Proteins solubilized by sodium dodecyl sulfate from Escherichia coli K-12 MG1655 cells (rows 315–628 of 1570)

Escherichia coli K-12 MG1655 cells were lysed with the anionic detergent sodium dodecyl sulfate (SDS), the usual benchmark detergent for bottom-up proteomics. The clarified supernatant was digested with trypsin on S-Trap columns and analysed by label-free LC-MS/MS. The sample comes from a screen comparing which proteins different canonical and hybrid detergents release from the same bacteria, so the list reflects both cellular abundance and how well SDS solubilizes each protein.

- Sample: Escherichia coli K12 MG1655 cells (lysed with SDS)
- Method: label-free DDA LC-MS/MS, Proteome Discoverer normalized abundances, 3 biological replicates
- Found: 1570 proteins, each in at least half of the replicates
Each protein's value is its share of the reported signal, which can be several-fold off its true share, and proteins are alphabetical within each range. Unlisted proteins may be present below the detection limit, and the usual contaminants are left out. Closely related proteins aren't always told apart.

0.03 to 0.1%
- agp Glucose-1-phosphatase
- aroK Shikimate kinase 1
- bamB Outer membrane protein assembly factor BamB
- bamD Outer membrane protein assembly factor BamD
- bcp Peroxiredoxin Bcp
- cheA Chemotaxis protein CheA
- cheW Chemotaxis protein CheW
- clpP ATP-dependent Clp protease proteolytic subunit
- cpdB 2',3'-cyclic-nucleotide 2'-phosphodiesterase/3'-nucleotidase
- cydB Cytochrome bd-I ubiquinol oxidase subunit 2
- dapA 4-hydroxy-tetrahydrodipicolinate synthase
- ddlA D-alanine--D-alanine ligase A
- deoC Deoxyribose-phosphate aldolase
- der GTPase Der
- dnaJ Chaperone protein DnaJ
- efp Elongation factor P
- fbaB Fructose-bisphosphate aldolase class 1
- fdoG Formate dehydrogenase-O major subunit
- fecA Fe(3+) dicitrate transport protein FecA
- frmA S-(hydroxymethyl)glutathione dehydrogenase
- fruB Multiphosphoryl transfer protein
- fumB Fumarate hydratase class I, anaerobic
- galM Aldose 1-epimerase
- glk Glucokinase
- glmU Bifunctional protein GlmU
- glpC Anaerobic glycerol-3-phosphate dehydrogenase subunit C
- glpD Aerobic glycerol-3-phosphate dehydrogenase
- gltB Glutamate synthase [NADPH] large chain
- grxB Glutaredoxin 2
- gyrB DNA gyrase subunit B
- hemL Glutamate-1-semialdehyde 2,1-aminomutase
- hldE Bifunctional protein HldE
- hsdR Type I restriction enzyme EcoKI endonuclease subunit
- ihfA Integration host factor subunit alpha
- ispG 4-hydroxy-3-methylbut-2-en-1-yl diphosphate synthase (flavodoxin)
- lipA Lipoyl synthase
- lptD LPS-assembly protein LptD
- malK Maltose/maltodextrin import ATP-binding protein MalK
- malM Maltose operon periplasmic protein
- manA Mannose-6-phosphate isomerase
- menB 1,4-dihydroxy-2-naphthoyl-CoA synthase
- metQ D-methionine-binding lipoprotein MetQ
- miaB tRNA-2-methylthio-N(6)-dimethylallyladenosine synthase
- modA Molybdate-binding protein ModA
- mrp Iron-sulfur cluster carrier protein
- nadE NH(3)-dependent NAD(+) synthetase
- nagB Glucosamine-6-phosphate deaminase
- nanY 2,7-anhydro-N-acetylneuraminate hydratase
- nfuA Fe/S biogenesis protein NfuA
- nirB Nitrite reductase (NADH) large subunit
- nuoB NADH-quinone oxidoreductase subunit B
- nusG Transcription termination/antitermination protein NusG
- ompR DNA-binding dual transcriptional regulator OmpR
- osmE Osmotically-inducible putative lipoprotein OsmE
- ptsG PTS system glucose-specific EIICB component
- rcsB Transcriptional regulatory protein RcsB
- rfbB dTDP-glucose 4,6-dehydratase 1
- rhlB ATP-dependent RNA helicase RhlB
- ribC Riboflavin synthase
- rlmI Ribosomal RNA large subunit methyltransferase I
- rnb Exoribonuclease 2
- rnc Ribonuclease 3
- sdaC Serine transporter SdaC
- sdhA Succinate dehydrogenase flavoprotein subunit
- selD Selenide, water dikinase
- seqA Negative modulator of initiation of replication
- serC Phosphoserine aminotransferase
- speA Biosynthetic arginine decarboxylase
- suhB Nus factor SuhB
- tcyJ L-cystine-binding protein TcyJ
- ubiE Ubiquinone/menaquinone biosynthesis C-methyltransferase UbiE
- ubiI 2-octaprenylphenol hydroxylase
- uspA Universal stress protein A
- ybaK Cys-tRNA(Pro)/Cys-tRNA(Cys) deacylase YbaK
- ydeN Uncharacterized sulfatase YdeN
- ydfG NADP-dependent 3-hydroxy acid dehydrogenase YdfG
- yggE Uncharacterized protein YggE
- yidC Membrane protein insertase YidC
- yqhD NADPH-dependent aldehyde reductase YqhD

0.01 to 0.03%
- aceB Malate synthase A
- acpP Acyl carrier protein
- acrB Multidrug efflux pump subunit AcrB
- acuI Probable acrylyl-CoA reductase AcuI
- add Adenosine deaminase
- aldA Lactaldehyde dehydrogenase
- aldB Aldehyde dehydrogenase B
- amiA N-acetylmuramoyl-L-alanine amidase AmiA
- aphA Class B acid phosphatase
- apt Adenine phosphoribosyltransferase
- aroG Phospho-2-dehydro-3-deoxyheptonate aldolase, Phe-sensitive
- artI Putative ABC transporter arginine-binding protein 2
- asd Aspartate-semialdehyde dehydrogenase
- atpC ATP synthase epsilon chain
- atpH ATP synthase subunit delta
- bglA 6-phospho-beta-glucosidase BglA
- bglX Periplasmic beta-glucosidase
- bioD2 ATP-dependent dethiobiotin synthetase BioD 2
- btsT Pyruvate/proton symporter BtsT
- btuB Vitamin B12 transporter BtuB
- can Carbonic anhydrase 2
- cdd Cytidine deaminase
- cfa Cyclopropane-fatty-acyl-phospholipid synthase
- cpxR Transcriptional regulatory protein CpxR
- cspA Cold shock protein CspA
- cyoA Cytochrome bo(3) ubiquinol oxidase subunit 2
- dacC D-alanyl-D-alanine carboxypeptidase DacC
- damX Cell division protein DamX
- darP Dual-action ribosomal maturation protein DarP
- dcp Dipeptidyl carboxypeptidase
- dcuA_2 C4-dicarboxylate transporter DcuA
- def Peptide deformylase
- deoA Thymidine phosphorylase
- dhaM PEP-dependent dihydroxyacetone kinase, phosphoryl donor subunit DhaM
- dld Quinone-dependent D-lactate dehydrogenase
- dnaN Beta sliding clamp
- dolP Outer membrane lipoprotein DolP
- dsbA Thiol:disulfide interchange protein DsbA
- dsbC Thiol:disulfide interchange protein DsbC
- dxs 1-deoxy-D-xylulose-5-phosphate synthase
- eco Ecotin
- elbB Glyoxalase ElbB
- engB Probable GTP-binding protein EngB
- fabH Beta-ketoacyl-[acyl-carrier-protein] synthase III
- fbp Fructose-1,6-bisphosphatase class 1
- fhuA Ferrichrome outer membrane transporter/phage receptor
- fis DNA-binding protein Fis
- fldA Flavodoxin 1
- flgH Flagellar L-ring protein
- fliA RNA polymerase sigma factor FliA
- fliF Flagellar M-ring protein
- fliL Flagellar protein FliL
- fliM Flagellar motor switch protein FliM
- fmt Methionyl-tRNA formyltransferase
- folE GTP cyclohydrolase 1
- frdC Fumarate reductase subunit C
- fruA PTS system fructose-specific EIIB'BC component
- fruK 1-phosphofructokinase
- ftsY Signal recognition particle receptor FtsY
- fumA Fumarate hydratase class I, aerobic
- fur Ferric uptake regulation protein
- gadA Glutamate decarboxylase alpha
- galE UDP-glucose 4-epimerase
- galF UTP--glucose-1-phosphate uridylyltransferase
- galK Galactokinase
- garR 2-hydroxy-3-oxopropionate reductase
- gatB PTS system galactitol-specific EIIB component
- glnH Glutamine-binding periplasmic protein
- glpB Anaerobic glycerol-3-phosphate dehydrogenase subunit B
- gmk Guanylate kinase
- gpt Xanthine-guanine phosphoribosyltransferase
- gshA Glutamate--cysteine ligase
- guaC GMP reductase
- hdhA 7alpha-hydroxysteroid dehydrogenase
- hemB Delta-aminolevulinic acid dehydratase
- hemX Protein HemX
- hemY Protein HemY
- hflX GTPase HflX
- hpt Hypoxanthine phosphoribosyltransferase
- hscA Chaperone protein HscA
- hsdM Type I restriction enzyme EcoKI methylase subunit
- hslV ATP-dependent protease subunit HslV
- ihfB Integration host factor subunit beta
- ilvE Branched-chain-amino-acid aminotransferase
- infA Translation initiation factor IF-1
- iscU Iron-sulfur cluster assembly scaffold protein IscU
- ispH 4-hydroxy-3-methylbut-2-enyl diphosphate reductase
- kdgK 2-dehydro-3-deoxygluconokinase
- kdgR HTH-type transcriptional regulator KdgR
- ldhA D-lactate dehydrogenase
- ligA DNA ligase
- lolA Outer-membrane lipoprotein carrier protein
- lpoA Penicillin-binding protein activator LpoA
- lpp Major outer membrane lipoprotein Lpp
- lptB Lipopolysaccharide export system ATP-binding protein LptB
- lptE LPS-assembly lipoprotein LptE
- lpxA Acyl-[acyl-carrier-protein]--UDP-N-acetylglucos am ine O-acyltransferase
- lrp Leucine-responsive regulatory protein
- maeA NAD-dependent malic enzyme
- malQ 4-alpha-glucanotransferase
- manZ PTS system mannose-specific EIID component
- map Methionine aminopeptidase
- metH Methionine synthase
- mfd Transcription-repair-coupling factor
- mlaC Intermembrane phospholipid transport system binding protein MlaC
- mnmG tRNA uridine 5-carboxymethylaminomethyl modification enzyme MnmG
- moaB Molybdenum cofactor biosynthesis protein B
- moeA Molybdopterin molybdenumtransferase
- msbA ATP-dependent lipid A-core flippase
- mtlA PTS system mannitol-specific EIICBA component
- mtlD Mannitol-1-phosphate 5-dehydrogenase
- mtnN 5'-methylthioadenosine/S-adenosylhomocysteine nucleosidase
- murA UDP-N-acetylglucosamine 1-carboxyvinyltransferase
- murE UDP-N-acetylmuramoyl-L-alanyl-D-glutamate--2,6-diaminopimelate ligase
- nagE PTS system N-acetylglucosamine-specific EIICBA component
- napA Periplasmic nitrate reductase
- narG Respiratory nitrate reductase 1 alpha chain
- narH Respiratory nitrate reductase 1 beta chain
- narL_2 Transcriptional regulator NarL
- ndk Nucleoside diphosphate kinase
- nfsA Oxygen-insensitive NADPH nitroreductase
- nikA Nickel-binding periplasmic protein
- nlpD Murein hydrolase activator NlpD
- nrdB Ribonucleoside-diphosphate reductase 1 subunit beta
- nrdD Anaerobic ribonucleoside-triphosphate reductase
- nuoF NADH-quinone oxidoreductase subunit F
- nuoI NADH-quinone oxidoreductase subunit I
- nusB Transcription antitermination protein NusB
- obgE GTPase ObgE/CgtA
- oppD Oligopeptide ABC transporter, ATP-binding protein OppD
- oppF Oligopeptide transport ATP-binding protein OppF
- panB 3-methyl-2-oxobutanoate hydroxymethyltransferase
- panC Pantothenate synthetase
- parC DNA topoisomerase 4 subunit A
- pcnB Poly(A) polymerase I
- pdxB Erythronate-4-phosphate dehydrogenase
- pdxJ Pyridoxine 5'-phosphate synthase
- pepA Cytosol aminopeptidase
- pepE Peptidase E
- pepP Xaa-Pro aminopeptidase
- pflA Pyruvate formate-lyase 1-activating enzyme
- pgl 6-phosphogluconolactonase
- phoP Transcriptional regulatory protein PhoP
- plsB Glycerol-3-phosphate acyltransferase
- pmbA Metalloprotease PmbA
- pntA NAD(P) transhydrogenase subunit alpha
- pntB NAD(P) transhydrogenase subunit beta
- ppiA Peptidyl-prolyl cis-trans isomerase A
- ppnN Pyrimidine/purine nucleotide 5'-monophosphate nucleosidase
- ppsA Phosphoenolpyruvate synthase
- prc Tail-specific protease
- preA NAD-dependent dihydropyrimidine dehydrogenase subunit PreA
- preT NAD-dependent dihydropyrimidine dehydrogenase subunit PreT
- prfC Peptide chain release factor RF3
- prmB Ribosomal protein uL3 glutamine methyltransferase
- proA Gamma-glutamyl phosphate reductase
- proB Glutamate 5-kinase
- pspA Phage shock protein A
- pssA CDP-diacylglycerol--serine O-phosphatidyltransferase PssA
- purC Phosphoribosylaminoimidazole-succinocarboxamide synthase
- purR HTH-type transcriptional repressor PurR
- putA Bifunctional protein PutA
- pyrH Uridylate kinase
- rbfA Ribosome-binding factor A
- ribB 3,4-dihydroxy-2-butanone 4-phosphate synthase
- rluB Ribosomal large subunit pseudouridine synthase B
- rluC Ribosomal large subunit pseudouridine synthase C
- rnr Ribonuclease R
- rob Right origin-binding protein
- rodZ Cytoskeleton protein RodZ
- rraA Regulator of ribonuclease activity A
- rsuA Ribosomal small subunit pseudouridine synthase A
- sdaA L-serine dehydratase 1
- sdhB Succinate dehydrogenase iron-sulfur subunit
- secB Protein-export protein SecB
- secY Protein translocase subunit SecY
- serA D-3-phosphoglycerate dehydrogenase
- slp Outer membrane protein Slp
- smpB SsrA-binding protein
- solA N-methyl-L-tryptophan oxidase
- srlB PTS system glucitol/sorbitol-specific EIIA component
- srlE PTS system glucitol/sorbitol-specific EIIB component
- srmB ATP-dependent RNA helicase SrmB
- ssb Single-stranded DNA-binding protein
- sseA 3-mercaptopyruvate sulfurtransferase
- sthA Soluble pyridine nucleotide transhydrogenase
- stpA DNA-binding protein StpA
- talA Transaldolase A
- tdcF Putative reactive intermediate deaminase TdcF
- tdh L-threonine 3-dehydrogenase
- thiI tRNA sulfurtransferase
- thrA Bifunctional aspartokinase/homoserine dehydrogenase 1
- thrC Threonine synthase
- tmaR Pole-localizer protein TmaR
- topA DNA topoisomerase 1
- trxA Thioredoxin 1
- trxB Thioredoxin reductase
- tyrB Aromatic-amino-acid aminotransferase
- ucpA Oxidoreductase UcpA
- ushA Protein UshA
- uspE Universal stress protein E
- uspG Universal stress protein UP12
- uup ATP-binding protein Uup
- uxaC Uronate isomerase
- uxuA Mannonate dehydratase
- wbbI Beta-1,6-galactofuranosyltransferase WbbI
- wzzB Chain length determinant protein
- yaeH UPF0325 protein YaeH
- yajG Uncharacterized lipoprotein YajG
- ybeZ PhoH-like protein
- ybiB Uncharacterized protein YbiB
- ybiS L,D-transpeptidase
- ybiT Probable ATP-binding protein YbiT
- ybjP Uncharacterized lipoprotein YbjP
- ybjX Uncharacterized protein YbjX
- yceD Large ribosomal RNA subunit accumulation protein YceD
- ycfP UPF0227 protein YcfP
- ydfZ Putative selenoprotein YdfZ
- ydjA Putative NAD(P)H nitroreductase YdjA
- yeaD Putative glucose-6-phosphate 1-epimerase
- yebC Probable transcriptional regulatory protein YebC
- yeeN Probable transcriptional regulatory protein YeeN
- yeiP Elongation factor P-like protein
- yfcZ Protein YfcZ
- yfiF_2 Methyltransferase
- yhhX Uncharacterized oxidoreductase YhhX
- yibN_1 Putative rhodanase-like exported protein
- yicC Endoribonuclease YicC
- yidA Sugar phosphatase YidA
- yjjI Uncharacterized protein YjjI
- yncE Uncharacterized protein YncE
- ynfF Probable dimethyl sulfoxide reductase chain YnfF
- ynfG Probable anaerobic dimethyl sulfoxide reductase chain YnfG
- yqjD Uncharacterized protein YqjD
- zntA Zinc/cadmium/lead-transporting P-type ATPase